== Sus scrofa Tubulin alpha chain (LOC100127131) [A0A5G2RB77] ==

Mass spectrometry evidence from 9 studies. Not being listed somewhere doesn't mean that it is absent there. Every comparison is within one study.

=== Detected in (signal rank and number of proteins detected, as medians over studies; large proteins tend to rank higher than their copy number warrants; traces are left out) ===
* IPEC-J2 cells; #130 of 2000 (1 study)
* IPEC-J2 cells (Sus scrofa with Salmonella enterica); #230 of 2100 (1 study)
* skeletal muscle; #590 of 3000 (1 study)
* liver; #1000 of 5600 (1 study)
* pituitary gland; #1600 of 6400 (1 study)
* breast; #1100 of 2200 (1 study)
* oocytes; #1100 of 1700 (1 study)
* artery; #1200 of 2100 (1 study)
* endometrium; #3000 of 5100 (1 study)
* lung; #3800 of 6100 (1 study)
* anterior pituitary cells; #4200 of 6400 (1 study)

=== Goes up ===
* skeletal muscle (tibialis cranialis) of 3.5-month-old pigs; Duchenne muscular dystrophy model (DMD exon 52 deletion) vs wild type: 3.9-fold (n=3)